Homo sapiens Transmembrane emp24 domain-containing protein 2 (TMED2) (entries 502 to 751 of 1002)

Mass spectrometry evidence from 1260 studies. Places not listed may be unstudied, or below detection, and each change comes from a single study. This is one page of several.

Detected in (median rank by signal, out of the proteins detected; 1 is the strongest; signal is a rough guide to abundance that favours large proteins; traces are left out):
• GSC456 glioblastoma stem cells: no. 1900 of 7000 (1 study)
• EGI-1 cells: no. 1700 of 5800 (1 study)
• Jurkat cells: no. 1800 of 6300 (14 studies, middle half 1300 to 2000)
• intrahepatic cholangiocarcinoma cell lines: no. 1200 of 2700 (1 study)
• Panc 10.05 cells: no. 1700 of 5500 (1 study)
• HT-29 cells: no. 1900 of 7100 (6 studies, 240 to 4000)
• mural thrombus: no. 940 of 1700 (1 study)
• HFFF2 cells (Homo sapiens with Human betaherpesvirus 5): no. 1900 of 6800 (1 study)
• adrenal medulla: no. 1100 of 2400 (1 study)
• proximal colon: no. 890 of 1600 (1 study)
• carotid atherosclerotic plaque: no. 1200 of 3000 (2 studies, 1000 to 1500)
• retina: no. 1500 of 4100 (2 studies, 1400 to 1500)
• iPS cells: no. 1400 of 3800 (4 studies, 920 to 1600)
• fibroblasts (Homo sapiens with Human betaherpesvirus 5): no. 1900 of 6900 (1 study)
• NCH82 cells: no. 1200 of 2600 (1 study)
• limbal epithelial stem cells: no. 1500 of 4100 (1 study)
• SK-N-SH cells (Homo sapiens with West Nile virus): no. 1300 of 3200 (1 study)
• mature monocyte-derived dendritic cells (Homo sapiens with human herpesvirus 2): no. 1400 of 3800 (1 study)
• lentoid bodies: no. 2100 of 8700 (1 study)
• brain microvascular endothelial cells: no. 1600 of 5100 (4 studies, 1100 to 2300)
• A549-hACE2 cells: no. 1900 of 6700 (1 study)
• SK-N-SH cells (Homo sapiens with Japanese encephalitis virus): no. 1300 of 3200 (1 study)
• A549-hACE2 cells (Homo sapiens with Severe acute respiratory syndrome coronavirus 2): no. 1900 of 6700 (1 study)
• cardiac microtissue: no. 1300 of 3300 (1 study)
• HFE145 cells: no. 1100 of 2400 (1 study)
• IMR-32 cells: no. 1300 of 3200 (1 study)
• PeTa cells: no. 1400 of 3700 (1 study)
• MO3.13 cells: no. 1300 of 3200 (1 study)
• glioma stem cells: no. 1900 of 7000 (3 studies, 1700 to 3300)
• 1411H cells: no. 1100 of 2100 (1 study)
• pelvis: no. 1700 of 5400 (1 study)
• HSC-6 cells: no. 1300 of 3200 (1 study)
• sputum: no. 1100 of 2200 (2 studies, 970 to 1200)
• distal colon: no. 920 of 1600 (1 study)
• foreskin fibroblasts: no. 1300 of 3000 (3 studies, 750 to 1400)
• sonicate fluid: no. 1200 of 2700 (1 study)
• iPSC-derived neural stem cells (Homo sapiens with Dengue virus): no. 920 of 1500 (1 study)
• LN-229 cells: no. 1300 of 2900 (1 study)
• visceral adipose tissue: no. 1200 of 2400 (2 studies, 1100 to 1200)
• 1321N1 cells: no. 2500 of 11000 (1 study)
• iPSC-derived macrophages: no. 1600 of 4500 (4 studies, 760 to 3100)
• Huh7 cells (Homo sapiens with Severe acute respiratory syndrome coronavirus 2): no. 1800 of 5900 (2 studies, 1100 to 2600)
• JJN-3 cells: no. 2200 of 8400 (1 study)
• neuroblastoma cells: no. 1200 of 2700 (2 studies, 1000 to 1400)
• heart: no. 1500 of 4200 (3 studies, 1500 to 2600)
• induced neurons: no. 1800 of 5900 (5 studies, 55 to 2200)
• AGS cells: no. 1700 of 5300 (3 studies, 1100 to 2900)
• gastric tumor tissue: no. 920 of 1500 (1 study)
• SK-N-SH cells: no. 1400 of 3300 (1 study)
• left ventricle: no. 1700 of 5300 (4 studies, 1100 to 2400)
• CD8+ T cells: no. 1200 of 2400 (4 studies, 850 to 1300)
• HPAC cells: no. 1500 of 4100 (2 studies, 1300 to 1800)
• high-grade glioma: no. 1600 of 4600 (1 study)
• kidney organoids: no. 1500 of 3800 (2 studies, 820 to 2200)
• brown adipocytes: no. 1300 of 3100 (1 study)
• epithelial cells: no. 1300 of 2900 (1 study)
• 22Rv1 cells: no. 1800 of 5200 (7 studies, 490 to 4000)
• cortical plate: no. 1200 of 2600 (1 study)
• RS4;11 cells: no. 1900 of 5800 (1 study)
• hCMEC/D3 cells: no. 1800 of 5500 (2 studies, 1200 to 2400)
• RKO cells: no. 2100 of 7000 (5 studies, 1500 to 2600)
• OPM-2 cells: no. 2200 of 8100 (1 study)
• HEL cells: no. 1800 of 5500 (1 study)
• SNU-C5 cells (Homo sapiens with Escherichia coli): no. 2400 of 9100 (1 study)
• macrophages: no. 1500 of 3600 (2 studies, 980 to 2000)
• PNT1A cells: no. 1800 of 5300 (1 study)
• infected red blood cells (Plasmodium falciparum with Homo sapiens): no. 1100 of 1900 (1 study)
• iPSC-derived neural stem cells (Homo sapiens with Zika virus): no. 960 of 1500 (1 study)
• epidermal keratinocytes: no. 1500 of 3400 (2 studies, 450 to 2500)
• pancreatic stroma: no. 1100 of 2000 (1 study)
• SD-1 cells: no. 1900 of 5700 (1 study)
• gastric tumor stroma: no. 990 of 1500 (1 study)
• kidney: no. 1500 of 3600 (6 studies, 670 to 2700)
• MelJuSo cells: no. 1800 of 5000 (2 studies, 1500 to 2100)
• HCA2 fibroblasts: no. 1100 of 2000 (1 study)
• C-28/I2 cells: no. 1600 of 3800 (1 study)
• LN-18 cells: no. 1200 of 2300 (1 study)
• SNU-387 cells: no. 2000 of 6300 (2 studies, 1800 to 2300)
• A-498 cells: no. 1900 of 5300 (2 studies, 1500 to 2200)
• metastatic tumor: no. 1200 of 2100 (1 study)
• SW48 cells: no. 1500 of 3400 (1 study)
• glomeruli: no. 1000 of 1600 (1 study)
• Hs 578T cells: no. 1900 of 5600 (2 studies, 540 to 3300)
• colon submucosa/wall: no. 1400 of 3000 (1 study)
• cerebellum: no. 1600 of 3700 (3 studies, 960 to 1800)
• CD4+ T cells: no. 1900 of 5200 (4 studies, 1000 to 3300)
• T24 cells: no. 2100 of 6400 (2 studies, 1900 to 2300)
• 2102Ep cells: no. 1500 of 3200 (1 study)
• SNU-C5 cells: no. 2300 of 8000 (1 study)
• OCI-AML5 cells: no. 2000 of 5900 (1 study)
• teratoma: no. 1500 of 3400 (1 study)
• embryonic stem cells: no. 2200 of 7200 (5 studies, 1300 to 2700)
• iPSC-derived neural stem cells: no. 1000 of 1500 (1 study)
• soleus muscle: no. 1800 of 4700 (2 studies, 1500 to 2100)
• ChiPS4 cells: no. 1600 of 3900 (1 study)
• Ewing sarcoma xenograft tumors (Homo sapiens with Mus musculus): no. 2000 of 5600 (1 study)
• THP-1 cells (Homo sapiens with Semliki Forest virus): no. 1900 of 4900 (1 study)
• THP-1 cells (Homo sapiens with Mycobacterium marinum): no. 1500 of 3100 (1 study)
• LNCaP-abl cells: no. 1200 of 1900 (1 study)
• HEL92.1.7 cells: no. 2000 of 5800 (1 study)
• SCC61 cells: no. 1500 of 3300 (1 study)
• heart left ventricle: no. 2200 of 6800 (2 studies, 2100 to 2400)
• lung alveoli: no. 1100 of 1700 (1 study)
• OVCAR-8 cells: no. 2200 of 6300 (2 studies, 1600 to 2700)
• brainstem: no. 1700 of 4000 (1 study)
• OMM2.5 cells: no. 1600 of 3400 (1 study)
• skin mast cells: no. 1500 of 2900 (1 study)
• SK-BR-3 cells: no. 1800 of 4400 (2 studies, 1300 to 2300)
• thymus: no. 1500 of 3100 (1 study)
• H441 cells: no. 2400 of 7600 (3 studies, 510 to 3400)
• CFPAC-1 cells: no. 1300 of 2200 (2 studies, 1200 to 1300)
• melanoma: no. 2400 of 7300 (3 studies, 2100 to 2400)
• Tig120 fibroblasts: no. 1600 of 3500 (1 study)
• BEAS-2B cells: no. 2000 of 5100 (2 studies, 1000 to 2900)
• SNU-423 cells: no. 2300 of 6600 (1 study)
• skin-derived mast cells: no. 1800 of 4100 (1 study)
• bone marrow leukemic blasts: no. 1300 of 2200 (1 study)
• oocytes: no. 1200 of 1900 (1 study)
• iPSC-derived neuronal cells: no. 2400 of 7600 (1 study)
• umbilical cord blood: no. 1300 of 2200 (1 study)
• UMRC-2 cells: no. 1400 of 2400 (1 study)
• BT12 cells: no. 1400 of 2400 (1 study)
• fibroblastic foci: no. 1500 of 2700 (1 study)
• adipose tissue mast cells: no. 1500 of 3000 (1 study)
• SK-N-BE(2)-C cells: no. 1900 of 4700 (1 study)
• blood neutrophils: no. 1700 of 3500 (10 studies, middle half 860 to 1900)
• endothelial cells: no. 1900 of 4300 (1 study)
• ERα-CALUX cells: no. 2000 of 4700 (1 study)
• UPMM3 cells: no. 1600 of 3200 (1 study)
• Expi293F cells: no. 1700 of 3400 (1 study)
• U251 cells: no. 2400 of 6600 (2 studies, 2000 to 2700)
• PL45 cells: no. 1400 of 2500 (1 study)
• internal thoracic artery endothelial cells: no. 1600 of 3000 (1 study)
• bone marrow stromal stem cells: no. 1800 of 3700 (1 study)
• LUHMES cells: no. 2000 of 4700 (2 studies, 1800 to 2200)
• WaGa cells (Homo sapiens with Merkel cell polyomavirus): no. 1900 of 4200 (1 study)
• KARPAS-45 cells: no. 1700 of 3400 (1 study)
• SK-N-BE(2) cells (Homo sapiens with Human alphaherpesvirus 3): no. 2200 of 5600 (1 study)
• low-density neutrophils: no. 1700 of 3200 (1 study)
• Patu-T cells: no. 1500 of 2800 (1 study)
• lymphoma cell lines: no. 2800 of 9100 (1 study)
• COR-L24 cells: no. 2700 of 8500 (1 study)
• THP-1 macrophages (Homo sapiens with Vaccinia virus): no. 2500 of 7200 (1 study)
• skull: no. 2100 of 5100 (1 study)
• NCI-H1650 cells: no. 1700 of 3300 (1 study)
• cancer cell lines: no. 2500 of 6900 (2 studies, 1300 to 3700)
• mesenchymal stem cells: no. 2100 of 4800 (4 studies, 440 to 3700)
• brain: no. 2100 of 5100 (3 studies, 1500 to 2300)
• LP-1 cells: no. 2700 of 8100 (1 study)
• SUM159PT cells: no. 2200 of 5600 (5 studies, 860 to 3200)
• HK-2 cells (Homo sapiens with Severe acute respiratory syndrome coronavirus 2): no. 2000 of 4300 (1 study)
• NT2-D1 cells: no. 2100 of 4800 (1 study)
• hTERT RPE-1 cells: no. 2700 of 7800 (2 studies, 2500 to 2900)
• white matter: no. 2500 of 6900 (1 study)
• HBEC3-KT cells: no. 2100 of 4600 (1 study)
• BJ-5ta cells: no. 2400 of 6400 (1 study)
• MOLT-4 cells: no. 2300 of 5600 (2 studies)
• SUIT-2 cells: no. 1500 of 2500 (1 study)
• LNCaP AI cells: no. 2500 of 6700 (1 study)
• conventional CD4+ T cells: no. 1700 of 3000 (1 study)
• MUTZ-3 cells: no. 2000 of 4200 (1 study)
• 786-O cells: no. 1400 of 2200 (1 study)
• JSQ-3 cells: no. 1800 of 3300 (1 study)
• OVSAHO cells: no. 2200 of 5000 (1 study)
• vertebra: no. 2400 of 5700 (1 study)
• MOLT-16 cells: no. 1800 of 3400 (1 study)
• LM2 cells: no. 2700 of 7400 (1 study)
• H1792 cells: no. 1700 of 2900 (1 study)
• P12-ICHIKAWA cells: no. 1800 of 3300 (1 study)
• OCI-Ly1 cells: no. 2800 of 7900 (1 study)
• Caki-2 cells: no. 1800 of 3300 (1 study)
• subcutaneous adipose tissue: no. 2000 of 3900 (2 studies, 1200 to 2800)
• A431/CCKBR cells: no. 1900 of 3500 (1 study)
• memory T cells: no. 2400 of 5500 (1 study)
• cerebral cortex: no. 2400 of 5500 (4 studies, 2000 to 2700)
• dermal microvascular endothelial cells: no. 2600 of 6700 (2 studies, 1800 to 3500)
• CD3+ T cells: no. 1800 of 3100 (1 study)
• CaOV3 cells: no. 2300 of 5000 (1 study)
• AC16 cells (Homo sapiens with Severe acute respiratory syndrome coronavirus 2): no. 2100 of 4400 (1 study)
• diffuse intrinsic pontine glioma cells: no. 1700 of 2600 (1 study)
• HPDE cells: no. 1600 of 2500 (1 study)
• ACHN cells: no. 1900 of 3400 (1 study)
• UPMD2 cells: no. 1800 of 3200 (1 study)
• induced regulatory T cells: no. 1900 of 3500 (1 study)
• DU145 cells: no. 2600 of 6200 (2 studies, 2000 to 3200)
• right ventricle myocardium: no. 1700 of 2600 (1 study)
• SUP-T1 cells: no. 1700 of 2700 (2 studies, 1400 to 2000)
• SKM-1 cells: no. 2600 of 6000 (1 study)
• activated CD4+ T cells: no. 1900 of 3400 (1 study)
• ECRF24 cells: no. 1900 of 3300 (1 study)
• low-grade serous ovarian carcinoma cell lines: no. 2500 of 5500 (1 study)
• HSB-2 cells: no. 1900 of 3300 (1 study)
• ALL-SIL cells: no. 1900 of 3300 (1 study)
• lymphoblastoid cells: no. 2000 of 3600 (2 studies, 1500 to 2600)
• premotor cortex: no. 2100 of 3700 (1 study)
• SeAx cells: no. 2000 of 3500 (1 study)
• SK-N-SH cells (Homo sapiens with Severe acute respiratory syndrome coronavirus 2): no. 2400 of 4600 (1 study)
• PEER cells: no. 2000 of 3400 (1 study)
• Hs 766T cells: no. 1800 of 2700 (1 study)
• BT-474 cells: no. 2700 of 5800 (4 studies, 1800 to 3300)
• colorectal adenoma: no. 2500 of 5200 (2 studies, 2000 to 3100)
• MDA-MB-231-LM2 cells: no. 2600 of 5600 (1 study)
• regulatory T cells: no. 2000 of 3100 (1 study)
• RPTEC/TERT1 cells: no. 2200 of 4000 (1 study)
• H4 neuroglioma cells: no. 2100 of 3500 (1 study)
• A2780 cells: no. 3100 of 7300 (3 studies, 2600 to 4000)
• CD4+CCR6+ T cells: no. 2500 of 5000 (1 study)
• skeletal muscle myotubes: no. 2100 of 3400 (2 studies, 1800 to 2400)
• HMEC-1 cells: no. 2100 of 3300 (1 study)
• CCRF-CEM cells: no. 2200 of 3600 (1 study)
• EA.hy926 cells: no. 3300 of 7900 (2 studies, 3200 to 3300)
• UPMM2 cells: no. 2000 of 3000 (1 study)
• stem cell-derived islets: no. 2500 of 4700 (1 study)
• interventricular septum: no. 2700 of 5400 (1 study)
• skin tumor: no. 3000 of 6500 (1 study)
• Burkitt lymphoma tumor: no. 2600 of 4900 (1 study)
• WPMY-1 cells: no. 2100 of 3100 (1 study)
• Caki-1 cells: no. 2200 of 3400 (1 study)
• LOUCY cells: no. 2300 of 3600 (1 study)
• skeletal muscle: no. 2300 of 3700 (4 studies, 1200 to 2900)
• HPB-ALL cells: no. 2100 of 3200 (1 study)
• HaCaT cells (Homo sapiens with Human alphaherpesvirus 1): no. 2900 of 5800 (1 study)
• IGROV1 cells: no. 2800 of 5200 (1 study)
• bronchoalveolar lavage fluid: no. 2200 of 3200 (2 studies, 1300 to 3100)
• ovarian clear cell carcinoma cells: no. 3000 of 6100 (1 study)
• SQ20B cells: no. 2200 of 3200 (1 study)
• pancreatic tumor epithelium: no. 2200 of 3200 (1 study)
• embryoid bodies: no. 3400 of 7200 (1 study)
• KURAMOCHI cells: no. 2900 of 5100 (1 study)
• naive T cells: no. 3000 of 5400 (1 study)
• aortic smooth muscle cells: no. 2900 of 5300 (1 study)
• HCCLM3 cells: no. 3100 of 5800 (1 study)
• KCNR cells: no. 3800 of 8700 (1 study)
• JeKo-1 cells: no. 3100 of 5500 (1 study)
• H460 cells: no. 2900 of 4800 (2 studies, 1200 to 4600)
• MAST109 cells: no. 3900 of 8700 (1 study)
• germinal vesicle oocytes: no. 3300 of 6000 (1 study)
• Mast97 cells: no. 4000 of 8700 (1 study)
• blastocyst: no. 3300 of 5800 (1 study)
• ES-2 cells: no. 3000 of 4800 (1 study)
• SK-MEL-239 cells: no. 3000 of 4700 (1 study)
• temporal cortex: no. 3200 of 5300 (1 study)
• skull bone marrow: no. 3000 of 4300 (1 study)
• SK-N-BE(2) cells: no. 3700 of 6600 (2 studies, 2300 to 5000)
• A1847 cells: no. 3000 of 4400 (1 study)
• CD34+ hematopoietic stem/progenitor cells: no. 3900 of 7000 (1 study)
• right atrium: no. 3400 of 5200 (1 study)
• NIH:OVCAR-3 cells: no. 3300 of 4900 (1 study)
• substantia nigra: no. 3400 of 5200 (1 study)
• vertebra bone marrow: no. 3600 of 5400 (1 study)